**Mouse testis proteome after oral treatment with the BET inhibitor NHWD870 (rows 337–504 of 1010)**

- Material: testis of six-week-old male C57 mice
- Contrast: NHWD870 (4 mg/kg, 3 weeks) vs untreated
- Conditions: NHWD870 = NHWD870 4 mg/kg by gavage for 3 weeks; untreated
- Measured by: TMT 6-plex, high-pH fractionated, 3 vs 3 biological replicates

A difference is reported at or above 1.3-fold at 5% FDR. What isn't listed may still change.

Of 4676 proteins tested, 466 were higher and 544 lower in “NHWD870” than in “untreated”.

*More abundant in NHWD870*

| Gene | Name | Factor | Replicates agreeing | q |
| --- | --- | --- | --- | --- |
| Atox1 | Copper transport protein ATOX1 | 1.5x | 3/3 | 0.02 |
| Ywhag | 14-3-3 protein gamma | 1.5x | 3/3 | 0.02 |
| Dhcr7 | 7-dehydrocholesterol reductase | 1.5x | 3/3 | 0.02 |
| Homer3 | Homer protein homolog 3 | 1.5x | 3/3 | 0.02 |
| Cnn2 | Calponin-2 | 1.5x | 3/3 | 0.02 |
| Gbp2 | Guanylate-binding protein 2 | 1.5x | 3/3 | 0.02 |
| Ctnna1 | Catenin alpha-1 | 1.5x | 3/3 | 0.02 |
| Akr1b8 | Aldose reductase-related protein 2 | 1.5x | 3/3 | 0.03 |
| Pgm2 | Phosphopentomutase | 1.5x | 3/3 | 0.03 |
| Nampt | Nicotinamide phosphoribosyltransferase | 1.5x | 3/3 | 0.02 |
| Hacd3 | Very-long-chain (3R)-3-hydroxyacyl-CoA dehydratase 3 | 1.5x | 3/3 | 0.02 |
| Txn | Thioredoxin | 1.5x | 3/3 | 0.02 |
| Reep1 | Receptor expression-enhancing protein 1 | 1.5x | 3/3 | 0.02 |
| Decr2 | Peroxisomal 2,4-dienoyl-CoA reductase [(3E)-enoyl-CoA-producing] | 1.5x | 3/3 | 0.03 |
| Rab3b | Ras-related protein Rab-3B | 1.5x | 3/3 | 0.02 |
| Skt | Sickle tail protein | 1.5x | 3/3 | 0.02 |
| Gstm2 | Glutathione S-transferase Mu 2 | 1.5x | 3/3 | 0.02 |
| Got2 | Aspartate aminotransferase, mitochondrial | 1.5x | 3/3 | 0.02 |
| Endod1 | Endonuclease domain-containing 1 protein | 1.5x | 3/3 | 0.02 |
| Stard5 | StAR-related lipid transfer protein 5 | 1.5x | 3/3 | 0.02 |
| Csrp1 | Cysteine and glycine-rich protein 1 | 1.5x | 3/3 | 0.02 |
| Pycard | Apoptosis-associated speck-like protein containing a CARD | 1.5x | 3/3 | 0.02 |
| Cfb | Complement factor B | 1.5x | 3/3 | 0.02 |
| Agfg2 | Arf-GAP domain and FG repeat-containing protein 2 | 1.5x | 3/3 | 0.02 |
| Rb1 | Retinoblastoma-associated protein | 1.4x | 3/3 | 0.02 |
| Gng12 | Guanine nucleotide-binding protein G(I)/G(S)/G(O) subunit gamma-12 | 1.4x | 3/3 | 0.02 |
| Jup | Junction plakoglobin | 1.4x | 3/3 | 0.02 |
| Cnp | 2',3'-cyclic-nucleotide 3'-phosphodiesterase | 1.4x | 3/3 | 0.02 |
| Mboat7 | Membrane-bound acylglycerophosphatidylinositol O-acyltransferase MBOAT7 | 1.4x | 3/3 | 0.02 |
| Dab2 | Disabled homolog 2 | 1.4x | 3/3 | 0.02 |
| Timm8a1 | Mitochondrial import inner membrane translocase subunit Tim8 A | 1.4x | 3/3 | 0.02 |
| Me2 | NAD-dependent malic enzyme, mitochondrial | 1.4x | 3/3 | 0.02 |
| Klhl36 | Kelch-like protein 36 | 1.4x | 3/3 | 0.02 |
| Chchd3 | MICOS complex subunit Mic19 | 1.4x | 3/3 | 0.02 |
| Rps6ka5 | Ribosomal protein S6 kinase alpha-5 | 1.4x | 3/3 | 0.03 |
| Itga1 | Integrin alpha-1 | 1.4x | 3/3 | 0.02 |
| Myo1d | Unconventional myosin-Id | 1.4x | 3/3 | 0.02 |
| Glul | Glutamine synthetase | 1.4x | 3/3 | 0.02 |
| Hmgcs1 | Hydroxymethylglutaryl-CoA synthase, cytoplasmic | 1.4x | 3/3 | 0.02 |
| Myo1f/Myo1e | Unconventional myosin-If | 1.4x | 3/3 | 0.03 |
| Msn | Moesin | 1.4x | 3/3 | 0.02 |
| Des | Desmin | 1.4x | 3/3 | 0.02 |
| Acss3 | Acyl-CoA synthetase short-chain family member 3, mitochondrial | 1.4x | 3/3 | 0.02 |
| Septin14 | Septin-14 | 1.4x | 3/3 | 0.02 |
| Vtn | Vitronectin | 1.4x | 3/3 | 0.02 |
| Cox6b1 | Cytochrome c oxidase subunit 6B1 | 1.4x | 3/3 | 0.02 |
| Gc | Vitamin D-binding protein | 1.4x | 3/3 | 0.02 |
| Kank2 | KN motif and ankyrin repeat domain-containing protein 2 | 1.4x | 3/3 | 0.02 |
| Ank3 | Ankyrin-3 | 1.4x | 3/3 | 0.02 |
| Pitrm1 | Presequence protease, mitochondrial | 1.4x | 3/3 | 0.02 |
| Scarb2 | Lysosome membrane protein 2 | 1.4x | 3/3 | 0.02 |
| Blvrb | Flavin reductase (NADPH) | 1.4x | 3/3 | 0.02 |
| Ptgr1 | Prostaglandin reductase 1 | 1.4x | 3/3 | 0.04 |
| Dhdh | Trans-1,2-dihydrobenzene-1,2-diol dehydrogenase | 1.4x | 3/3 | 0.02 |
| Fbl | rRNA 2'-O-methyltransferase fibrillarin | 1.4x | 3/3 | 0.03 |
| Hnrnpa3 | Heterogeneous nuclear ribonucleoprotein A3 | 1.4x | 3/3 | 0.02 |
| Tacc1 | Transforming acidic coiled-coil-containing protein 1 | 1.4x | 3/3 | 0.02 |
| Abca9/Abca6 | ATP-binding cassette sub-family A member 9 | 1.4x | 3/3 | 0.05 |
| Serpinb1a/Serpinb1b | Leukocyte elastase inhibitor A | 1.4x | 3/3 | 0.02 |
| Hmgcl | Hydroxymethylglutaryl-CoA lyase, mitochondrial | 1.4x | 3/3 | 0.04 |
| Tagln2 | Transgelin-2 | 1.4x | 3/3 | 0.02 |
| Arhgdib | Rho GDP-dissociation inhibitor 2 | 1.4x | 3/3 | 0.02 |
| Anxa1 | Annexin A1 | 1.4x | 3/3 | 0.02 |
| Itpr1 | Inositol 1,4,5-trisphosphate-gated calcium channel ITPR1 | 1.4x | 3/3 | 0.02 |
| Mrps34 | Small ribosomal subunit protein mS34 | 1.4x | 3/3 | 0.02 |
| Fkbp9 | Peptidyl-prolyl cis-trans isomerase FKBP9 | 1.4x | 3/3 | 0.02 |
| Nucks1 | Nuclear ubiquitous casein and cyclin-dependent kinase substrate 1 | 1.4x | 3/3 | 0.05 |
| Itgam | Integrin alpha-M | 1.4x | 3/3 | 0.02 |
| Triap1 | TP53-regulated inhibitor of apoptosis 1 | 1.4x | 3/3 | 0.03 |
| Slc25a11 | Mitochondrial 2-oxoglutarate/malate carrier protein | 1.4x | 3/3 | 0.02 |
| Rbp1 | Retinol-binding protein 1 | 1.4x | 3/3 | 0.02 |
| Abhd6 | Monoacylglycerol lipase ABHD6 | 1.4x | 3/3 | 0.02 |
| Rpl10 | Large ribosomal subunit protein uL16 | 1.4x | 3/3 | 0.02 |
| Nat10 | RNA cytidine acetyltransferase | 1.4x | 3/3 | 0.02 |
| Dpysl5 | Dihydropyrimidinase-related protein 5 | 1.4x | 3/3 | 0.02 |
| Serpinh1 | Serpin H1 | 1.4x | 3/3 | 0.02 |
| Scpep1 | Retinoid-inducible serine carboxypeptidase | 1.4x | 3/3 | 0.02 |
| Abcd2 | ATP-binding cassette sub-family D member 2 | 1.4x | 3/3 | 0.02 |
| Pnkd | Probable thioesterase PNKD | 1.4x | 3/3 | 0.02 |
| Mcl1 | Induced myeloid leukemia cell differentiation protein Mcl-1 homolog | 1.4x | 3/3 | 0.02 |
| Celf2 | CUGBP Elav-like family member 2 | 1.4x | 3/3 | 0.02 |
| H6pd | GDH/6PGL endoplasmic bifunctional protein | 1.4x | 3/3 | 0.03 |
| Hpcal1 | Hippocalcin-like protein 1 | 1.4x | 3/3 | 0.02 |
| Pnisr | Arginine/serine-rich protein PNISR | 1.4x | 3/3 | 0.04 |

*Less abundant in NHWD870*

| Gene | Description | Factor | Replicates agreeing | q |
| --- | --- | --- | --- | --- |
| Ankrd42 | Ankyrin repeat domain-containing protein 42 | 1.6x | 3/3 | 0.02 |
| Smco2 | Single-pass membrane and coiled-coil domain-containing protein 2 | 1.6x | 3/3 | 0.03 |
| Spag7 | Sperm-associated antigen 7 | 1.6x | 3/3 | 0.02 |
| Ipo5 | Importin-5 | 1.6x | 3/3 | 0.02 |
| Pwwp3a | PWWP domain-containing DNA repair factor 3A | 1.6x | 3/3 | 0.02 |
| Spaca9 | Sperm acrosome-associated protein 9 | 1.6x | 3/3 | 0.04 |
| Qrsl1 | Glutamyl-tRNA(Gln) amidotransferase subunit A, mitochondrial | 1.6x | 3/3 | 0.02 |
| Trim36 | E3 ubiquitin-protein ligase Trim36 | 1.6x | 3/3 | 0.03 |
| Apba1/Apba2 | Amyloid-beta A4 precursor protein-binding family A member 1 | 1.6x | 3/3 | 0.02 |
| Dync2i1 | Cytoplasmic dynein 2 intermediate chain 1 | 1.6x | 3/3 | 0.02 |
| D1Pas1 | Putative ATP-dependent RNA helicase Pl10 | 1.6x | 3/3 | 0.02 |
| Il4i1 | L-amino-acid oxidase | 1.6x | 3/3 | 0.02 |
| Rai14 | Ankycorbin | 1.6x | 3/3 | 0.02 |
| Mindy3 | Ubiquitin carboxyl-terminal hydrolase MINDY-3 | 1.6x | 3/3 | 0.02 |
| Fsip1 | Fibrous sheath-interacting protein 1 | 1.6x | 3/3 | 0.02 |
| Fam221a | Protein FAM221A | 1.6x | 3/3 | 0.02 |
| Ubtd1/Ubtd2 | Ubiquitin domain-containing protein 1 | 1.5x | 3/3 | 0.02 |
| Fam118b | Protein FAM118B | 1.5x | 3/3 | 0.03 |
| Moap1 | Modulator of apoptosis 1 | 1.5x | 3/3 | 0.02 |
| Piwil1 | Piwi-like protein 1 | 1.5x | 3/3 | 0.02 |
| Rsph6a | Radial spoke head protein 6 homolog A | 1.5x | 3/3 | 0.02 |
| Ppp3r2 | Calcineurin subunit B type 2 | 1.5x | 3/3 | 0.02 |
| Spaca4 | Sperm acrosome membrane-associated protein 4 | 1.5x | 3/3 | 0.04 |
| Brcc3dc | Lys-63-specific deubiquitinase BRCC36-like | 1.5x | 3/3 | 0.02 |
| Ift56 | Intraflagellar transport protein 56 | 1.5x | 3/3 | 0.02 |
| Rabgap1l | Rab GTPase-activating protein 1-like | 1.5x | 3/3 | 0.02 |
| Stk33 | Serine/threonine-protein kinase 33 | 1.5x | 3/3 | 0.04 |
| Ak7 | Adenylate kinase 7 | 1.5x | 3/3 | 0.02 |
| Dnajb3 | DnaJ homolog subfamily B member 3 | 1.5x | 3/3 | 0.02 |
| Saysd1 | SAYSvFN domain-containing protein 1 | 1.5x | 3/3 | 0.02 |
| Iftap | Intraflagellar transport-associated protein | 1.5x | 3/3 | 0.02 |
| Rsph3b/Rsph3a | Radial spoke head protein 3 homolog B | 1.5x | 3/3 | 0.02 |
| Rdh11 | Retinol dehydrogenase 11 | 1.5x | 3/3 | 0.02 |
| Fsip2 | Fibrous sheath-interacting protein 2 | 1.5x | 3/3 | 0.02 |
| Gmps | GMP synthase [glutamine-hydrolyzing] | 1.5x | 3/3 | 0.02 |
| Hipk4 | Homeodomain-interacting protein kinase 4 | 1.5x | 3/3 | 0.02 |
| Rsph9 | Radial spoke head protein 9 homolog | 1.5x | 3/3 | 0.02 |
| Crisp2 | Cysteine-rich secretory protein 2 | 1.5x | 3/3 | 0.03 |
| Hook1 | Protein Hook homolog 1 | 1.5x | 3/3 | 0.02 |
| Iqce | IQ domain-containing protein E | 1.5x | 3/3 | 0.02 |
| Hspa2 | Heat shock-related 70 kDa protein 2 | 1.5x | 3/3 | 0.02 |
| Faah | Fatty-acid amide hydrolase 1 | 1.5x | 3/3 | 0.02 |
| Rpgr | X-linked retinitis pigmentosa GTPase regulator | 1.5x | 3/3 | 0.02 |
| Creld2 | Protein disulfide isomerase Creld2 | 1.5x | 3/3 | 0.02 |
| Ptchd3 | Patched domain-containing protein 3 | 1.5x | 3/3 | 0.02 |
| Oscp1 | Protein OSCP1 | 1.5x | 3/3 | 0.02 |
| Bin2 | Bridging integrator 2 | 1.5x | 3/3 | 0.02 |
| Dnah3 | Dynein axonemal heavy chain 3 | 1.5x | 3/3 | 0.02 |
| Nup210l | Nuclear pore membrane glycoprotein 210-like | 1.5x | 3/3 | 0.02 |
| Wdr35 | WD repeat-containing protein 35 | 1.5x | 3/3 | 0.02 |
| Calr3 | Calreticulin-3 | 1.5x | 3/3 | 0.02 |
| Prss37 | Probable inactive serine protease 37 | 1.5x | 3/3 | 0.02 |
| Stkld1 | Serine/threonine kinase-like domain-containing protein STKLD1 | 1.5x | 3/3 | 0.02 |
| Diablo | Diablo IAP-binding mitochondrial protein | 1.5x | 3/3 | 0.02 |
| Thnsl1 | Threonine synthase-like 1 | 1.5x | 3/3 | 0.03 |
| Dpcd | Protein DPCD | 1.5x | 3/3 | 0.02 |
| Katnal1 | Katanin p60 ATPase-containing subunit A-like 1 | 1.5x | 3/3 | 0.02 |
| Ube2j1 | Ubiquitin-conjugating enzyme E2 J1 | 1.5x | 3/3 | 0.02 |
| Dr1 | Protein Dr1 | 1.5x | 3/3 | 0.02 |
| Cdk16 | Cyclin-dependent kinase 16 | 1.5x | 3/3 | 0.02 |
| Klhl10 | Kelch-like protein 10 | 1.5x | 3/3 | 0.03 |
| Zbbx | Zinc finger B-box domain-containing protein 1 | 1.5x | 3/3 | 0.03 |
| Mkrn1 | E3 ubiquitin-protein ligase makorin-1 | 1.5x | 3/3 | 0.02 |
| Clmn | Calmin | 1.5x | 3/3 | 0.03 |
| Armc12 | Armadillo repeat-containing protein 12 | 1.5x | 3/3 | 0.05 |
| Dnttip1 | Deoxynucleotidyltransferase terminal-interacting protein 1 | 1.5x | 3/3 | 0.02 |
| Tdrd12 | Putative ATP-dependent RNA helicase TDRD12 | 1.5x | 3/3 | 0.02 |
| Pla2g6 | 85/88 kDa calcium-independent phospholipase A2 | 1.5x | 3/3 | 0.02 |
| Nrdc | Nardilysin | 1.5x | 3/3 | 0.02 |
| Tmem247 | Transmembrane protein 247 | 1.5x | 3/3 | 0.02 |
| Stom | Stomatin | 1.5x | 3/3 | 0.02 |
| Meig1 | Meiosis-expressed gene 1 protein | 1.5x | 3/3 | 0.02 |
| Mroh2b | Maestro heat-like repeat-containing protein family member 2B | 1.5x | 3/3 | 0.02 |
| Tuba3a | Tubulin alpha-3 chain | 1.5x | 3/3 | 0.03 |
| Ip6k1 | Inositol hexakisphosphate kinase 1 | 1.5x | 3/3 | 0.02 |
| Adam32 | Disintegrin and metalloproteinase domain-containing protein 32 | 1.5x | 3/3 | 0.02 |
| Dcp1b | mRNA-decapping enzyme 1B | 1.5x | 3/3 | 0.02 |
| Ssh2 | Protein phosphatase Slingshot homolog 2 | 1.5x | 3/3 | 0.02 |
| Cds1 | Phosphatidate cytidylyltransferase 1 | 1.5x | 3/3 | 0.02 |
| Tspan6 | Tetraspanin-6 | 1.5x | 3/3 | 0.02 |
| Fahd2a | Oxaloacetate tautomerase Fahd2a, mitochondrial | 1.5x | 3/3 | 0.02 |
| Dnah12 | Dynein axonemal heavy chain 12 | 1.5x | 3/3 | 0.02 |
| Gstm5 | Glutathione S-transferase Mu 5 | 1.5x | 3/3 | 0.03 |
| Catsperb | Cation channel sperm-associated auxiliary subunit beta | 1.5x | 3/3 | 0.02 |